Title: Tor1b Torsin-1B, Mus musculus

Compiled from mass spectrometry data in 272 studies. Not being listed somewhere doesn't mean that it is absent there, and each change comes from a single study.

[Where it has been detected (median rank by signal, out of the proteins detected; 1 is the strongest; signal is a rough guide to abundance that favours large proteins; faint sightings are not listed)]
- blood myeloid cells | no. 970 of 6000 (1 study)
- tear fluid | no. 490 of 1300 (2 studies, 360 to 630)
- lung fibroblasts | no. 1500 of 7100 (1 study)
- MIN6 cells | no. 1400 of 5600 (2 studies, 920 to 1800)
- lymph node fibroblastic reticular cells | no. 1200 of 2800 (1 study)
- Y1 cells | no. 1300 of 3400 (1 study)
- pancreatic islets | no. 1800 of 5900 (5 studies, 1500 to 2500)
- muscle stem cells | no. 1800 of 5900 (2 studies, 1300 to 2300)
- small cell lung cancer cells | no. 1800 of 5700 (1 study)
- rectus femoris muscle | no. 1300 of 2700 (1 study)
- pericytes | no. 1800 of 5000 (1 study)
- spinal cord macrophages | no. 2300 of 8400 (1 study)
- epididymal white adipose tissue | no. 1900 of 5500 (4 studies, 1200 to 2300)
- skin fibroblasts | no. 1900 of 5400 (1 study)
- Hepa 1-6 cells | no. 2300 of 7800 (1 study)
- liver-recruited macrophages | no. 1800 of 4600 (1 study)
- splenic red pulp macrophages | no. 2100 of 6400 (1 study)
- quadriceps muscle | no. 1800 of 4200 (2 studies, 880 to 2600)
- C2C12 myotubes | no. 2000 of 5400 (2 studies)
- tenocytes | no. 2200 of 6200 (1 study)
- cultured microglia | no. 2300 of 7000 (1 study)
- embryonic fibroblasts | no. 2200 of 6400 (19 studies, middle half 1800 to 2700)
- KPK cells | no. 1700 of 3700 (1 study)
- aorta | no. 1900 of 4600 (2 studies, 1800 to 2000)
- spinal cord stem cell cultures | no. 2500 of 7700 (1 study)
- Hoxb8-derived macrophages | no. 2000 of 5100 (2 studies, 1800 to 2300)
- visceral adipose tissue | no. 2700 of 8700 (1 study)
- Neuro-2a cells | no. 2500 of 7200 (2 studies, 1900 to 3100)
- adipose tissue | no. 2400 of 6500 (1 study)
- subcutaneous adipose tissue | no. 2800 of 8700 (1 study)
- KP-1 cells | no. 1800 of 3600 (1 study)
- prostate | no. 1700 of 3100 (2 studies, 1600 to 1800)
- superior mesenteric artery | no. 1500 of 2400 (1 study)
- granulosa cells | no. 1700 of 3200 (1 study)
- saliva | no. 1600 of 2700 (1 study)
- C2C12 cells | no. 2400 of 6100 (2 studies, 2200 to 2600)
- thoracic aorta | no. 2800 of 7900 (1 study)
- alveolar macrophages | no. 2000 of 4000 (1 study)
- podocytes | no. 2300 of 5500 (2 studies, 1900 to 2800)
- LM3 cells | no. 2400 of 5800 (1 study)
- cardiomyocytes | no. 2400 of 5800 (2 studies, 1600 to 3200)
- J774A.1 cells | no. 2400 of 5900 (1 study)
- N9 microglia | no. 2600 of 6300 (1 study)
- fibroblasts | no. 2600 of 6400 (2 studies, 2500 to 2700)
- MutuDC cells | no. 2600 of 6400 (1 study)
- LLC cells | no. 2400 of 5500 (1 study)
- cortical astrocytes | no. 2800 of 6500 (1 study)
- subcutaneous white adipose tissue | no. 2800 of 6900 (2 studies, 2600 to 3100)
- calvaria | no. 2300 of 4600 (1 study)
- iKras PDAC cells | no. 2500 of 5100 (1 study)
- primary myoblasts | no. 2200 of 4100 (1 study)
- mesangial cells | no. 2100 of 3500 (1 study)
- gonadal white adipocytes | no. 3100 of 7600 (1 study)
- macrophages | no. 2600 of 5500 (2 studies, 2600 to 2700)
- bone marrow-derived dendritic cells | no. 1900 of 2900 (2 studies, 1700 to 2100)
- ovary | no. 3000 of 6900 (2 studies, 2500 to 3500)
- sperm | no. 2300 of 4200 (1 study)
- AML cells | no. 2700 of 5600 (1 study)
- hepatoma cells | no. 3400 of 8600 (1 study)
- Th2 cells | no. 3100 of 7200 (2 studies, 2600 to 3600)
- colon | no. 3200 of 7500 (5 studies, 2000 to 4400)
- microglia | no. 2900 of 6300 (7 studies, 2000 to 4300)
- B16 cells | no. 2800 of 5600 (1 study)
- bEnd.3 cells | no. 2700 of 5300 (2 studies, 2300 to 3100)
- liver endothelial cells | no. 2400 of 4100 (1 study)
- IMG microglial cells | no. 3300 of 7700 (2 studies, 3100 to 3400)
- mIMCD3 cells | no. 2800 of 5400 (1 study)
- reprogrammed hepatocytes | no. 2300 of 3800 (1 study)
- Ba/F3 cells | no. 2800 of 5700 (1 study)
- muscle | no. 2200 of 3500 (2 studies, 2100 to 2300)
- heart | no. 2800 of 5500 (7 studies, 1900 to 4300)
- brain endothelial cells | no. 3000 of 6400 (2 studies, 2900 to 3100)
- B cells | no. 3200 of 7000 (2 studies, 2600 to 3800)
- glomerular endothelial cells | no. 2400 of 4000 (1 study)
- stomach | no. 3400 of 8000 (2 studies, 3200 to 3700)
- dorsal root ganglion | no. 3400 of 7600 (2 studies, 1900 to 4800)
- gastrocnemius muscle | no. 2700 of 4700 (2 studies, 2400 to 2900)
- Pfa1 cells | no. 2500 of 4100 (1 study)
- femur | no. 3100 of 6200 (1 study)
- skeletal muscle | no. 2900 of 5600 (4 studies, 2000 to 3800)
- bone marrow-derived macrophages | no. 3100 of 6300 (6 studies, 1700 to 3700)
- cancer-associated fibroblasts | no. 2900 of 5500 (1 study)
- GT1-7 cells | no. 2400 of 3700 (1 study)
- sublingual gland | no. 2500 of 3900 (1 study)
- B16-F10 cells | no. 3400 of 7400 (1 study)
- tendon | no. 2400 of 3600 (1 study)
- diaphragm | no. 3100 of 6100 (1 study)
- submandibular gland | no. 2500 of 3900 (1 study)
- liver | no. 3100 of 5700 (35 studies, middle half 2600 to 3800)
- CD4+ T cells | no. 3400 of 7100 (5 studies, 3400 to 4500)
- soleus muscle | no. 2900 of 5000 (3 studies, 2800 to 3400)
- NIH-3T3 cells | no. 2900 of 4900 (5 studies, 2100 to 3100)
- pancreas | no. 3500 of 7400 (2 studies, 3500 to 3600)
- kidney glomerulus | no. 3800 of 8800 (1 study)
- hepatocytes | no. 3500 of 7100 (2 studies, 2700 to 4300)
- lung | no. 3200 of 5700 (12 studies, middle half 2400 to 3600)
- MEF cells | no. 3000 of 5100 (1 study)
- glomeruli | no. 4200 of 9700 (1 study)
- astrocytes | no. 3500 of 6800 (2 studies, 2900 to 4100)
- activated B cells | no. 3700 of 7800 (2 studies)
- liver sinusoidal endothelial cells | no. 3400 of 6500 (1 study)
- colon epithelium (Mus musculus with Citrobacter rodentium) | no. 3400 of 6300 (1 study)
- ML-1 cells | no. 3600 of 7000 (1 study)
- kidney tubules | no. 3400 of 6100 (2 studies, 2900 to 3900)
- peritoneal macrophages | no. 3600 of 6800 (1 study)
- bone marrow inflammatory monocytes | no. 3600 of 6700 (1 study)
- glomerulus | no. 2800 of 4200 (1 study)
- embryonic stem cells | no. 3600 of 6600 (10 studies, middle half 3200 to 4300)
- BV-2 cells | no. 3500 of 6200 (3 studies, 3200 to 4200)
- NSC-34 cells | no. 3500 of 6300 (1 study)
- spleen | no. 3900 of 7500 (9 studies, middle half 3500 to 4200)
- brown adipose tissue | no. 3500 of 6100 (3 studies, 2000 to 3900)
- kidney | no. 3700 of 6800 (7 studies, 2700 to 4300)
- preCFU-E bone marrow progenitors | no. 3000 of 4400 (1 study)
- forearm bone | no. 3700 of 6400 (1 study)
- Th17 cells | no. 3600 of 6000 (1 study)
- intestine | no. 4200 of 8000 (1 study)
- proximal colon | no. 3600 of 5900 (1 study)
- preosteoclasts | no. 3500 of 5600 (1 study)
- posterior presomitic mesoderm | no. 4100 of 7400 (1 study)
- pelvis | no. 3700 of 6100 (1 study)
- distal colon | no. 3700 of 6000 (1 study)
- sciatic nerve | no. 3500 of 5300 (2 studies, 2200 to 4800)
- hematopoietic progenitor cells | no. 3900 of 6600 (1 study)
- blood progenitor cells | no. 4400 of 8300 (1 study)
- RAW264.7 cells | no. 3500 of 5300 (3 studies, 3200 to 4000)
- CD8+ T cells | no. 4100 of 6900 (8 studies, middle half 3800 to 4200)
- lymph node T cells | no. 4100 of 7000 (1 study)
- pancreatic cancer cells | no. 4200 of 7100 (1 study)
- forebrain | no. 4300 of 7600 (1 study)
- T cells | no. 4400 of 7400 (1 study)
- gonadal adipose tissue | no. 4100 of 6400 (1 study)
- pancreatic epithelial cells | no. 3700 of 5400 (1 study)
- cardiac outflow tract | no. 4000 of 6200 (1 study)
- MH22a cells | no. 4100 of 6300 (1 study)
- ileum | no. 4000 of 6100 (1 study)
- anterior presomitic mesoderm | no. 4500 of 7500 (1 study)
- γδT17 cells | no. 4200 of 6100 (1 study)
- somites | no. 4600 of 7500 (1 study)
- cytotoxic T cells | no. 4400 of 6800 (2 studies)
- colon epithelial cells | no. 4800 of 7300 (2 studies, 4500 to 5000)
- cerebellum | no. 4700 of 6700 (2 studies, 4600 to 4800)
- thymus | no. 5100 of 7900 (2 studies, 4900 to 5400)
- testis | no. 5300 of 8600 (3 studies, 4200 to 5500)
- pluripotent stem cells | no. 4900 of 7000 (1 study)
- brain | no. 5100 of 7600 (2 studies, 4000 to 6300)
- thalamus | no. 6100 of 8800 (1 study)

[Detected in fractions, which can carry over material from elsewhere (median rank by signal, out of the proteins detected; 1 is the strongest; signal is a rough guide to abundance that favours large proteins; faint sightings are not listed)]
- bone marrow, membranes | no. 1000 of 8500 (1 study)
- J774 macrophages, light membranes | no. 780 of 3100 (1 study)
- hepatic stellate cells, membranes | no. 890 of 3900 (1 study)
- mesothelial cells, membranes | no. 1100 of 6000 (1 study)
- small intestinal epithelial cells, membranes | no. 1500 of 6400 (1 study)

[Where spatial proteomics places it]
- endoplasmic reticulum and golgi apparatus | E14TG2a cells

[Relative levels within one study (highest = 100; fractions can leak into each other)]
- fractions of 4T1 cells: motile vesicles 100, blebbisomes 37, 2800 g pellet 29, large extracellular vesicles 14, down to small extracellular vesicles 9

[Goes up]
- LPS + IL-4 stimulation vs naive, in primary B cells from mouse lymph nodes, activated in culture: 2.6x (n=3)
- Compound 27 Elovl1 inhibitor (5 days) vs vehicle, in cytoplasmic fraction of bone marrow cells from INR leukemic mice co-cultured with bone marrow endothelial cells: 1.8x (n=3)
- CD3/CD28 activation for 24 h vs non-stimulated, empty vector, in primary CD4+ T cells from mice transduced with an empty vector: 1.9x (n=4)
- CD3/CD28 activation for 48 h vs non-stimulated, empty vector, in primary CD4+ T cells from mice transduced with an empty vector: 2.5x (n=4)
- CYLD-deficient vs wild-type, day 3 of reprogramming, in mouse embryonic fibroblasts and early iPSC colonies during reprogramming with Yamanaka factors: 2.2x (n=3)
- unilateral ureteral obstruction vs sham operation, in kidney of adult mice: 1.6x (n=5)
- DEN-induced tumor vs nontumor tissue of DEN-treated mice, in mitochondria isolated from liver of adult C3H/HeJ mice: 5.4x (n=9)
- hepatocyte-specific Atg7 knockout vs control, in cytoplasmic fraction of livers from 3-month-old C57BL/6 mice: 4.7x
- hepatocyte Atg7 knockout with p62 S351A vs control, in cytoplasmic fraction of livers from 3-month-old C57BL/6 mice: 3x
- IgE and IL-33 vs untreated, in cultured primary mouse mast cells: 1.6x (n=4)
- IgE, IL-4 and IL-33 vs untreated, in cultured primary mouse mast cells: 1.9x (n=4)
- tirapazamine-resistant subline (kept in 5 µM tirapazamine) vs parental line, in mouse MH22a hepatoma cells: 1.5x (n=3)

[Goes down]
- trametinib plus nintedanib (3 days) vs untreated, in secreted proteins in concentrated culture supernatant of mouse 9091 pancreatic cancer cells: 3.3x (n=3)
- trametinib plus nintedanib (7 days) vs untreated, in secreted proteins in concentrated culture supernatant of mouse 9091 pancreatic cancer cells: 5.5x (n=3)
- anti-CD40 + IL-4 (40 h) vs naive, in B cells purified from lymph nodes of adult C57BL/6 mice: 1.7x (n=3)
- anti-IgM (40 h) vs naive, in B cells purified from lymph nodes of adult C57BL/6 mice: 1.8x (n=3)
- anti-IgM + anti-CD40 (40 h) vs naive, in B cells purified from lymph nodes of adult C57BL/6 mice: 1.8x (n=3)
- anti-IgM + anti-CD40 + IL-4 (40 h) vs naive, in B cells purified from lymph nodes of adult C57BL/6 mice: 2.2x (n=3)
- anti-IgM + IL-4 (40 h) vs naive, in B cells purified from lymph nodes of adult C57BL/6 mice: 2x (n=3)
- day 3 vs day 0 of reprogramming, wild-type, in mouse embryonic fibroblasts and early iPSC colonies during reprogramming with Yamanaka factors: 3.5x (n=3)
- Slc33a1 knockout with empty vector vs Slc33a1 cDNA add-back, in Slc33a1 knockout KPK mouse lung cancer cells: 1.5x (n=3)
- 4 weeks vs 1 week of age, in liver of C57BL/6J mice: 1.8x (n=10)
- p62 S351A knock-in vs p62 wild type, both with hepatocyte Atg7 knockout, in cytoplasmic fraction of livers from 3-month-old C57BL/6 mice: 1.6x
- p62 T352A knock-in vs p62 wild type, both with hepatocyte Atg7 knockout, in cytoplasmic fraction of livers from 3-month-old C57BL/6 mice: 3.2x
- Ndufs4 knockout vs non-targeting control, in allograft tumors of mouse melanoma cells grown in C57BL/6 mice: 1.8x (n=4)
- BB94 vs DMSO, in conditioned medium of cultured pancreatic cancer cells derived from KPCP mouse tumors: 1.6x (n=3)
- smooth muscle-specific LRP1 knockout vs wild type, in superior mesenteric artery of 14-week-old mice: 2.8x (n=4)

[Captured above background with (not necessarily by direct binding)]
- Twinkle-K320E-APEX2 vs empty vector, in APEX2 proximity-labelling streptavidin pull-downs from mouse C2C12 myoblasts: quantified only in K320E-APEX2 (n=3)
- TurboID pull-down vs general negative control, in TurboID streptavidin pull-downs from mouse embryonic fibroblast cells: 3x (n=5)

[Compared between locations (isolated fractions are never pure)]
- MoVes vs small EVs, in extracellular vesicles from mouse 4T1 breast cancer cells: 12x higher (n=3)
- MoVes vs large EVs, in extracellular vesicles from mouse 4T1 breast cancer cells: 6.4x higher (n=3)
- kidney vs liver, ZT4, in Mus musculus nuclear extract: 1.7x higher (n=3)
- kidney vs liver, ZT10, in Mus musculus nuclear extract: 1.6x higher (n=3)
- lung vs liver, ZT7, in Mus musculus nuclear extract: 2x higher (n=3)
- lung vs liver, ZT10, in Mus musculus nuclear extract: 2.2x higher (n=3)